**Glycerolipids, cholesteryl esters and ceramides in human A549 lung cancer cells carrying an inducible NRF2 shRNA with a luciferase control construct [1-248 of 496]**

A549 lung adenocarcinoma cells lack functional KEAP1, so NRF2, the master regulator of antioxidant genes, is constitutively active in them. These cells carry a doxycycline-inducible shRNA against NRF2 and a luciferase control construct, and they were sampled without doxycycline, so NRF2 is intact. The panel covers triacylglycerols, diacylglycerols, cholesteryl esters, ceramides and hexosylceramides measured by targeted flow-injection mass spectrometry.

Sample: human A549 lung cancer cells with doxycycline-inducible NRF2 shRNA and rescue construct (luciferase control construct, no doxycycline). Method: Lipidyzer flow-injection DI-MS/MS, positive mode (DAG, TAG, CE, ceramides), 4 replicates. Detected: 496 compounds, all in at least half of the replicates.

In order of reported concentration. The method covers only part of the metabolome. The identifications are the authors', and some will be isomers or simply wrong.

* TG 18:1_34:1
* DG 16:0_18:1
* CE 18:1
* TG 18:1_36:2
* TG 16:0_34:1
* TG 16:0_36:2
* CE 16:0
* TG 18:1_34:2
* TG 18:1_32:1
* TG 18:1_32:0
* Cer 18:1;O2/24:1
* TG 18:1_36:1
* Cer 18:1;O2/24:0
* TG 16:1_34:1
* Cer 18:1;O2/16:0
* DG 18:1_18:1
* DG 16:0_16:0
* DG 16:0_16:1
* TG 16:0_34:2
* TG 18:1_34:0
* CE 16:1
* HexCer 18:1;O2/16:0
* TG 18:0_34:1
* HexCer with a 24:1 acyl chain
* HexCer with a 24:0 acyl chain
* TG 16:0_36:1
* TG 16:1_36:2
* DG 16:1_18:1
* TG 16:0_32:1
* DG 18:0_18:1
* DG 16:0_18:0
* TG 18:0_36:2
* TG 16:0_32:0
* DG 18:1_18:2
* TG 16:0_34:0
* DG 16:0_18:2
* TG 16:1_34:2
* CE 18:2
* CE 18:0
* TG 16:1_36:1
* TG 16:1_32:1
* TG 18:0_34:2
* TG 18:2_34:1
* TG 18:1_38:2
* DG 18:1_20:2
* TG 18:0_32:1
* TG 18:1_36:3
* CE 14:0
* TG 16:1_32:0
* TG 18:0_32:0
* DG 14:0_16:0
* TG 18:0_36:1
* TG 20:1_34:1
* TG 18:1_32:2
* TG 16:1_34:0
* DG 18:1_20:3
* CE 22:6
* TG 22:6_34:1
* DG 16:1_18:0
* TG 18:1_30:0
* TG 14:0_34:1
* TG 18:1_33:1
* TG 16:0_33:1
* DG 18:1_20:1
* TG 18:0_36:0
* TG 16:0_36:3
* TG 18:0_34:0
* CE 20:4
* TG 16:0_38:2
* TG 18:1_38:3
* TG 14:0_36:2
* DG 16:1_18:2
* TG 18:1_36:0
* DG 18:0_18:2
* TG 18:2_36:2
* TG 18:1_35:1
* DG 14:0_18:1
* CE 20:1
* TG 20:1_36:2
* TG 20:2_34:1
* TG 16:1_31:0
* TG 16:0_35:2
* TG 20:3_34:1
* TG 16:0_35:1
* HexCer with a 22:0 acyl chain
* CE 20:3
* TG 18:1_30:1
* TG 16:1_33:1
* TG 16:0_38:3
* TG 18:2_34:2
* TG 22:6_36:2
* TG 16:0_32:2
* DG 16:1_16:1
* CE 24:1
* CE 17:0
* DG 16:1_20:2
* Cer 18:1;O2/22:0
* TG 18:2_32:1
* TG 16:0_36:0
* TG 20:1_34:2
* TG 16:0_30:0
* Cer 18:1;O2/26:1
* TG 16:1_36:3
* TG 18:1_34:3
* CE 20:2
* TG 16:0_33:0
* TG 16:1_38:2
* TG 20:1_32:1
* TG 18:1_33:0
* TG 18:2_32:0
* TG 14:0_36:1
* DG 18:1_22:4
* DG 14:0_16:1
* TG 22:6_32:0
* DG 16:0_20:4
* TG 14:0_34:2
* TG 22:6_32:1
* DG 18:1_20:4
* TG 18:2_36:1
* TG 20:1_36:1
* TG 20:2_36:2
* TG 18:1_38:4
* TG 20:1_32:0
* TG 18:1_31:0
* TG 22:6_36:1
* TG 18:1_40:2
* DG 16:0_22:6
* TG 16:0_31:0
* TG 20:3_36:2
* TG 18:0_36:3
* CE 22:5
* TG 18:1_40:1
* TG 16:0_38:1
* HexCer with a 22:1 acyl chain
* CE 15:0
* TG 22:5_34:1
* TG 22:6_34:2
* Cer 18:1;O2/26:0
* Cer 18:0;O2/16:0
* TG 14:0_32:1
* CE 24:0
* TG 17:0_34:1
* TG 18:0_38:2
* TG 16:0_30:1
* Cer 18:1;O2/18:0
* TG 16:1_33:0
* TG 16:0_34:3
* TG 16:1_32:2
* TG 18:2_34:0
* TG 14:0_32:0
* TG 16:0_38:4
* TG 22:6_33:1
* TG 22:6_34:0
* TG 18:1_37:2
* TG 16:1_35:1
* TG 20:2_34:2
* TG 16:1_38:3
* Cer 18:1;O2/22:1
* TG 20:2_32:1
* TG 16:1_30:0
* TG 18:0_32:2
* HexCer 18:1;O2/18:0
* CE 22:1
* TG 18:1_40:4
* TG 20:3_34:2
* DG 20:0_20:0
* TG 20:3_36:1
* TG 20:3_32:1
* Cer 18:0;O2/24:0
* DG 18:0_22:6
* Cer 18:0;O2/24:1
* TG 16:1_36:0
* TG 16:1_35:2
* HexCer with a 26:0 acyl chain
* DG 18:1_22:6
* HexCer with a 26:1 acyl chain
* TG 20:1_34:0
* TG 18:0_30:0
* TG 16:0_33:2
* TG 14:0_34:0
* TG 18:1_40:6
* TG 20:4_34:1
* TG 18:0_38:3
* TG 18:1_40:7
* DG 14:0_20:0
* CE 20:0
* TG 20:2_32:0
* TG 20:2_36:1
* TG 16:0_37:2
* TG 18:1_38:6
* TG 16:0_40:1
* TG 16:0_40:2
* CE 18:3
* TG 16:0_40:7
* TG 20:0_34:1
* TG 18:1_31:1
* TG 20:3_32:0
* TG 22:5_36:2
* TG 18:1_38:5
* TG 17:0_36:2
* DG 14:0_18:2
* TG 15:0_34:1
* TG 18:1_36:4
* DG 18:1_22:5
* TG 16:0_31:1
* CE 22:4
* TG 16:0_38:6
* TG 16:0_40:6
* TG 18:0_33:1
* TG 18:1_40:5
* TG 18:0_38:4
* TG 18:1_35:0
* TG 16:1_30:1
* TG 16:0_38:5
* TG 18:1_28:0
* TG 20:3_34:0
* TG 22:4_34:1
* TG 20:0_36:2
* TG 16:1_38:4
* TG 18:1_37:1
* TG 16:0_35:0
* CE 22:2
* TG 20:4_36:1
* CE 20:5
* TG 17:0_32:1
* TG 18:1_38:0
* TG 18:0_35:1
* Hex2Cer 16:0
* TG 22:5_32:0
* TG 16:0_36:4
* TG 16:0_40:4
* TG 22:5_36:1
* TG 14:1_34:1
* TG 18:0_30:1
* TG 17:0_32:0
* TG 14:0_38:2
* TG 20:2_34:0
* TG 22:5_32:1
* TG 17:0_34:2
* TG 22:6_30:0
* TG 18:2_35:2
* TG 18:0_34:3
* TG 20:4_36:2
* TG 16:0_37:1
* CE 14:1
* TG 16:0_40:5
* TG 14:0_36:3
* TG 16:0_40:3

Oleate-containing species lead the list: TG 18:1_34:1, DG 16:0_18:1 and cholesteryl oleate. Ceramides with 24:1, 24:0 and 16:0 N-acyl chains also rank high. Triacylglycerols are named by one resolved fatty acid plus the summed composition of the other two, and the cells were grown in serum-containing medium, which supplies exogenous lipids.